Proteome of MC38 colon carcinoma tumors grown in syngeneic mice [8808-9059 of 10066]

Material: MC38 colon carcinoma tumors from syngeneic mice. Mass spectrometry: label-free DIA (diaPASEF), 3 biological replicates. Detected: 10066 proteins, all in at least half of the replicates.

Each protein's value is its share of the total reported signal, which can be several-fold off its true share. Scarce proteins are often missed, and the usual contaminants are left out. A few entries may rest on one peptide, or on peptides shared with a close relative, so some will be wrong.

Symbol	Description	Amount (ppm)	Found in
Bbs5	BBSome complex member BBS5	1.8	2/3
Cenpv	Centromere protein V	1.8	3/3
Msl1	Male-specific lethal 1 homolog	1.8	3/3
Tmem267	Transmembrane protein 267	1.8	3/3
Fut10	GDP-fucose protein O-fucosyltransferase 3	1.8	3/3
Ulk1	Serine/threonine-protein kinase ULK1	1.8	3/3
Dhrs9	Dehydrogenase/reductase SDR family member 9	1.8	3/3
Dtnb	Dystrobrevin beta	1.8	3/3
Pof1b	Protein POF1B	1.8	2/3
Klc3	Kinesin light chain 3	1.8	2/3
Ppm1m	Protein phosphatase 1M	1.8	3/3
Ss18	Protein SSXT	1.8	3/3
Tcf20	Transcription factor 20	1.8	3/3
Kank3	KN motif and ankyrin repeat domain-containing protein 3	1.8	3/3
Pacrgl	PACRG-like protein	1.8	2/3
Krt20	Keratin, type I cytoskeletal 20	1.8	2/3
Sapcd2	Suppressor APC domain-containing protein 2	1.8	3/3
C1qtnf3	Complement C1q tumor necrosis factor-related protein 3	1.8	2/3
Nrbp2	Nuclear receptor-binding protein 2	1.8	3/3
Rmdn2	Regulator of microtubule dynamics protein 2	1.8	3/3
Tyro3	Tyrosine-protein kinase receptor TYRO3	1.8	3/3
Sgcb	Beta-sarcoglycan	1.8	3/3
Cenpw	Centromere protein W	1.8	3/3
Fam110a	Protein FAM110A	1.8	3/3
Ighmbp2	DNA-binding protein SMUBP-2	1.8	3/3
Mthfr	Methylenetetrahydrofolate reductase (NADPH)	1.8	3/3
Zfp64	Zinc finger protein 64	1.8	3/3
Shroom4	Protein Shroom4	1.8	3/3
Cenpm	Centromere protein M	1.8	3/3
Fam222b	Protein FAM222B	1.8	3/3
Pcgf6	Polycomb group RING finger protein 6	1.8	3/3
Evc	EvC complex member EVC	1.8	3/3
Gsdme	Gasdermin-E	1.8	3/3
Anks3	Ankyrin repeat and SAM domain-containing protein 3	1.8	2/3
Enc1	Ectoderm-neural cortex protein 1	1.8	3/3
Vsnl1/Hpcal4	Visinin-like protein 1	1.8	2/3
Cdc42ep2	Cdc42 effector protein 2	1.8	3/3
Ginm1	Glycoprotein integral membrane protein 1	1.8	3/3
Nrcam	Neuronal cell adhesion molecule	1.8	2/3
Pear1	Platelet endothelial aggregation receptor 1	1.8	3/3
Rnf8	E3 ubiquitin-protein ligase RNF8	1.8	3/3
Mus81	Structure-specific endonuclease subunit MUS81	1.8	3/3
Q8K039	Uncharacterized protein KIAA1143 homolog	1.8	2/3
Sec14l2	SEC14-like protein 2	1.8	3/3
Znf532	Zinc finger protein 532	1.8	3/3
Fbxl3	F-box/LRR-repeat protein 3	1.8	3/3
Neurl3	E3 ubiquitin-protein ligase NEURL3	1.8	3/3
Arl10	ADP-ribosylation factor-like protein 10	1.8	3/3
Micos10	MICOS complex subunit Mic10	1.8	3/3
Rhbdf2	Inactive rhomboid protein 2	1.8	3/3
Map3k11	Mitogen-activated protein kinase kinase kinase 11	1.8	3/3
Fam219b	Protein FAM219B	1.8	3/3
Rhbdf1	Inactive rhomboid protein 1	1.8	3/3
Zfp41	Zinc finger protein 41	1.8	3/3
Frs2	Fibroblast growth factor receptor substrate 2	1.8	3/3
Six5	Homeobox protein SIX5	1.7	3/3
Dtwd1	tRNA-uridine aminocarboxypropyltransferase 1	1.7	3/3
Nr4a3	Nuclear receptor subfamily 4 group A member 3	1.7	3/3
Znf263	Zinc finger protein 263	1.7	3/3
Ttc32	Tetratricopeptide repeat protein 32	1.7	2/3
Dnaaf9	Dynein axonemal assembly factor 9	1.7	3/3
Gas2l3	GAS2-like protein 3	1.7	3/3
Kdm6a	Lysine-specific demethylase 6A	1.7	3/3
Oplah	5-oxoprolinase	1.7	3/3
Rab44	Ras-related protein Rab-44	1.7	3/3
Fas	Tumor necrosis factor receptor superfamily member 6	1.7	3/3
Per1	Period circadian protein homolog 1	1.7	3/3
Spint1	Kunitz-type protease inhibitor 1	1.7	3/3
Szrd1	SUZ RNA-binding domain-containing	1.7	3/3
Mat1a	S-adenosylmethionine synthase isoform type-1	1.7	2/3
Gmcl1	Germ cell-less protein-like 1	1.7	3/3
Pilra	Paired immunoglobulin-like type 2 receptor alpha	1.7	3/3
Nek4	Serine/threonine-protein kinase Nek4	1.7	3/3
Stard10	START domain-containing protein 10	1.7	3/3
Ssc5d	Soluble scavenger receptor cysteine-rich domain-containing protein SSC5D	1.7	3/3
Dnaaf2	Protein kintoun	1.7	3/3
Cep350	Centrosome-associated protein 350	1.7	3/3
Neil3	Endonuclease 8-like 3	1.7	3/3
Sesn3	Sestrin-3	1.7	3/3
Sh3rf1	E3 ubiquitin-protein ligase SH3RF1	1.7	3/3
Znf12	Zinc finger protein 12	1.7	3/3
Poc1b	POC1 centriolar protein homolog B	1.7	3/3
Sfi1	Protein SFI1 homolog	1.7	3/3
Fam193a	Protein FAM193A	1.7	3/3
Pja2	E3 ubiquitin-protein ligase Praja-2	1.7	3/3
Tbx3	T-box transcription factor TBX3	1.7	3/3
Ift81	Intraflagellar transport protein 81 homolog	1.7	3/3
Cyb561d1	Probable transmembrane reductase CYB561D1	1.7	3/3
Trir	Telomerase RNA component interacting RNase	1.7	3/3
Zfp62	Zinc finger protein 62	1.7	3/3
Meis3	Homeobox protein Meis3	1.7	2/3
Prag1	Inactive tyrosine-protein kinase PRAG1	1.7	3/3
Fpgt	Fucose-1-phosphate guanylyltransferase	1.7	3/3
Retnlg	Resistin-like gamma	1.7	2/3
Zranb3	DNA annealing helicase and endonuclease ZRANB3	1.7	3/3
Svbp	Small vasohibin-binding protein	1.7	3/3
Nudt13	NAD(P)H pyrophosphatase NUDT13, mitochondrial	1.7	3/3
Klhdc10	Kelch domain-containing protein 10	1.7	3/3
Ptpn4	Tyrosine-protein phosphatase non-receptor type 4	1.7	3/3
Cyp4b1	Cytochrome P450 4B1	1.7	3/3
Myzap	Myocardial zonula adherens protein	1.7	3/3
Adck2	Uncharacterized aarF domain-containing protein kinase 2	1.7	3/3
Resf1	Retroelement silencing factor 1	1.7	3/3
Zfp809	Zinc finger protein 809	1.7	3/3
Tirap	Toll/interleukin-1 receptor domain-containing adapter protein	1.7	2/3
Ramac	RNA guanine-N7 methyltransferase activating subunit	1.7	3/3
Cep135	Centrosomal protein of 135 kDa	1.7	3/3
Jarid2	Protein Jumonji	1.7	3/3
Hs6st1	Heparan-sulfate 6-O-sulfotransferase 1	1.7	3/3
Chd9	Chromodomain-helicase-DNA-binding protein 9	1.7	3/3
Rc3h2	Roquin-2	1.7	3/3
Abca7	ATP-binding cassette sub-family A member 7	1.7	3/3
Pros1	Vitamin K-dependent protein S	1.7	3/3
Scmh1	Polycomb protein SCMH1	1.7	3/3
Arhgap21	Rho GTPase-activating protein 21	1.7	3/3
Gtf2ird1	General transcription factor II-I repeat domain-containing protein 1	1.7	2/3
Med19	Mediator of RNA polymerase II transcription subunit 19	1.7	3/3
Prom1	Prominin-1	1.7	2/3
Nckap5l	Nck-associated protein 5-like	1.7	3/3
Mtrf1	Peptide chain release factor 1, mitochondrial	1.7	3/3
Sac3d1	SAC3 domain-containing protein 1	1.7	3/3
Cdca7	Cell division cycle-associated protein 7	1.7	3/3
Apbb1	Amyloid beta precursor protein binding family B member 1	1.7	3/3
Msantd4	Myb/SANT-like DNA-binding domain-containing protein 4	1.7	3/3
Snrnp48	U11/U12 small nuclear ribonucleoprotein 48 kDa protein	1.7	3/3
Dffb	DNA fragmentation factor subunit beta	1.7	3/3
Mob3c	MOB kinase activator 3C	1.7	3/3
Smim13	Small integral membrane protein 13	1.7	3/3
Whamm	WASP homolog-associated protein with actin, membranes and microtubules	1.7	3/3
P4ha3	Prolyl 4-hydroxylase subunit alpha-3	1.7	3/3
Col6a5	Collagen alpha-5(VI) chain	1.7	3/3
Rassf8	Ras association domain-containing protein 8	1.7	3/3
Fgd4	FYVE, RhoGEF and PH domain-containing protein 4	1.7	3/3
Q9CWU4	UPF0690 protein C1orf52 homolog	1.7	3/3
Zfp26	Zinc finger protein 26	1.7	3/3
Dennd2d	DENN domain-containing protein 2D	1.7	3/3
Pimreg	Protein PIMREG	1.7	3/3
Otud3	OTU domain-containing protein 3	1.7	3/3
Aatk	Serine/threonine-protein kinase LMTK1	1.7	3/3
Atp9a	Probable phospholipid-transporting ATPase IIA	1.7	3/3
Slamf1	Signaling lymphocytic activation molecule	1.6	3/3
Znf583	Zinc finger protein 583	1.6	3/3
Egr2	E3 SUMO-protein ligase EGR2	1.6	3/3
Cnn1	Calponin-1	1.6	2/3
Fbxo9	F-box only protein 9	1.6	3/3
Tmem220	Transmembrane protein 220	1.6	2/3
Ryr2	Ryanodine receptor 2	1.6	3/3
Pold4	DNA polymerase delta subunit 4	1.6	3/3
Prx	Periaxin	1.6	3/3
Usp42	Ubiquitin carboxyl-terminal hydrolase 42	1.6	3/3
Gask1b	Golgi-associated kinase 1B	1.6	3/3
Hook1	Protein Hook homolog 1	1.6	2/3
Slf2	SMC5-SMC6 complex localization factor protein 2	1.6	3/3
Wdr83os	PAT complex subunit Asterix	1.6	3/3
Mks1	Tectonic-like complex member MKS1	1.6	3/3
H2-L	H-2 class I histocompatibility antigen, L-D alpha chain	1.6	2/3
Zic1/Zic3/Zic5	Zinc finger protein ZIC 1	1.6	3/3
Arhgap39	Rho GTPase-activating protein 39	1.6	3/3
Sash1	SAM and SH3 domain-containing protein 1	1.6	3/3
Rnf19a	E3 ubiquitin-protein ligase RNF19A	1.6	3/3
Bad	Bcl2-associated agonist of cell death	1.6	3/3
Fcho1	F-BAR domain only protein 1	1.6	3/3
Asb13	Ankyrin repeat and SOCS box protein 13	1.6	3/3
Eva1b	Protein eva-1 homolog B	1.6	3/3
Itpripl1	Inositol 1,4,5-trisphosphate receptor-interacting protein-like 1	1.6	3/3
Zfp37	Zinc finger protein 37	1.6	3/3
Galnt6	Polypeptide N-acetylgalactosaminyltransferase 6	1.6	3/3
Cers1	Ceramide synthase 1	1.6	3/3
Macir	Macrophage immunometabolism regulator	1.6	3/3
Hoxd10	Homeobox protein Hox-D10	1.6	3/3
Znf629	Zinc finger protein 629	1.6	3/3
Cacnb2	Voltage-dependent L-type calcium channel subunit beta-2	1.6	3/3
Ppp3cc	Serine/threonine-protein phosphatase 2B catalytic subunit gamma isoform	1.6	3/3
Fgd1	FYVE, RhoGEF and PH domain-containing protein 1	1.6	3/3
Fos	Protein c-Fos	1.6	2/3
Epsti1	Epithelial-stromal interaction protein 1	1.6	3/3
Loxl4	Lysyl oxidase homolog 4	1.6	3/3
Ccl6	C-C motif chemokine 6	1.6	3/3
Klhl2	Kelch-like protein 2	1.6	3/3
Il21r	Interleukin-21 receptor	1.6	3/3
Kiaa1671	Uncharacterized protein KIAA1671	1.6	3/3
Tmem94	Transmembrane protein 94	1.6	3/3
Foxo3	Forkhead box protein O3	1.6	3/3
Ift46	Intraflagellar transport protein 46 homolog	1.6	3/3
Creb3l2	Cyclic AMP-responsive element-binding protein 3-like protein 2	1.6	2/3
Slc30a3	Probable proton-coupled zinc antiporter SLC30A3	1.6	2/3
Fam174a	Membrane protein FAM174A	1.6	3/3
Slco2b1	Solute carrier organic anion transporter family member 2B1	1.6	3/3
Cpne7	Copine-7	1.6	3/3
Rxylt1	Ribitol-5-phosphate xylosyltransferase 1	1.6	3/3
Jak2	Tyrosine-protein kinase JAK2	1.6	3/3
Bnc2	Zinc finger protein basonuclin-2	1.6	3/3
Coa6	Cytochrome c oxidase assembly factor 6 homolog	1.6	3/3
Cop1	E3 ubiquitin-protein ligase COP1	1.6	3/3
Shpk	Sedoheptulokinase	1.6	3/3
Pbx1	Pre-B-cell leukemia transcription factor 1	1.6	3/3
Bcl2l14	Apoptosis facilitator Bcl-2-like protein 14	1.6	2/3
Tnik	Traf2 and NCK-interacting protein kinase	1.6	2/3
Mtnap1	Mitochondrial nucleoid-associated protein 1	1.6	3/3
Mfsd6	Major facilitator superfamily domain-containing protein 6	1.6	2/3
Fem1c	Protein fem-1 homolog C	1.6	3/3
Apc	Adenomatous polyposis coli protein	1.6	3/3
Poli	DNA polymerase iota	1.6	3/3
Slc44a3	Choline transporter-like protein 3	1.6	3/3
Gon4l	GON-4-like protein	1.6	3/3
Hmbox1	Homeobox-containing protein 1	1.6	3/3
Hide1	Protein HIDE1	1.6	3/3
Myh1	Myosin-1	1.6	2/3
Klf10	Krueppel-like factor 10	1.6	3/3
Fbxo31	F-box only protein 31	1.6	3/3
Proc	Vitamin K-dependent protein C	1.6	3/3
Metrnl	Meteorin-like protein	1.6	3/3
Zbtb7b	Zinc finger and BTB domain-containing protein 7B	1.6	3/3
Trim7	E3 ubiquitin-protein ligase TRIM7	1.6	2/3
Abcg3	ATP-binding cassette sub-family G member 3	1.6	3/3
Col9a1	Collagen alpha-1(IX) chain	1.6	2/3
Adcy3	Adenylate cyclase type 3	1.6	3/3
E4f1	Transcription factor E4F1	1.5	3/3
Ncoa1	Nuclear receptor coactivator 1	1.5	3/3
Scn8a	Sodium channel protein type 8 subunit alpha	1.5	3/3
Rhobtb3	Rho-related BTB domain-containing protein 3	1.5	3/3
Klhl36	Kelch-like protein 36	1.5	3/3
Sgo2a	Shugoshin 2A	1.5	3/3
Bcl9	B-cell CLL/lymphoma 9 protein	1.5	2/3
Znf569	Zinc finger protein 569	1.5	3/3
Q8VCE4	Uncharacterized protein C9orf40 homolog	1.5	2/3
Flt4	Vascular endothelial growth factor receptor 3	1.5	3/3
Lrrcc1	Leucine-rich repeat and coiled-coil domain-containing protein 1	1.5	3/3
Prnd	Prion-like protein doppel	1.5	3/3
Efcab7	EF-hand calcium-binding domain-containing protein 7	1.5	3/3
Tcf4	Transcription factor 4	1.5	3/3
Ticrr	Treslin	1.5	3/3
Dmrta2	Doublesex- and mab-3-related transcription factor A2	1.5	3/3
Ift57	Intraflagellar transport protein 57 homolog	1.5	3/3
Smo	Protein smoothened	1.5	3/3
Phf21a	PHD finger protein 21A	1.5	3/3
Prg3	Proteoglycan 3	1.5	3/3
Dctd	Deoxycytidylate deaminase	1.5	3/3
Kcnj10	ATP-sensitive inward rectifier potassium channel 10	1.5	3/3
Zcrb1	Zinc finger CCHC-type and RNA-binding motif-containing protein 1	1.5	3/3
Trmt13	tRNA:m(4)X modification enzyme TRM13 homolog	1.5	3/3
Znf496	Zinc finger protein 496	1.5	3/3
Egfl7	Epidermal growth factor-like protein 7	1.5	3/3
Blzf1	Golgin-45	1.5	3/3
Jade2	E3 ubiquitin-protein ligase Jade-2	1.5	3/3
Tnfrsf9	Tumor necrosis factor receptor superfamily member 9	1.5	3/3
Unc5b	Netrin receptor UNC5B	1.5	2/3
Map3k15	Mitogen-activated protein kinase kinase kinase 15	1.5	3/3
Slamf7	SLAM family member 7	1.5	3/3
Neurl2	Neuralized-like protein 2	1.5	3/3
Rtel1	Regulator of telomere elongation helicase 1	1.5	3/3
H2ac20	Histone H2A type 2-C	1.5	3/3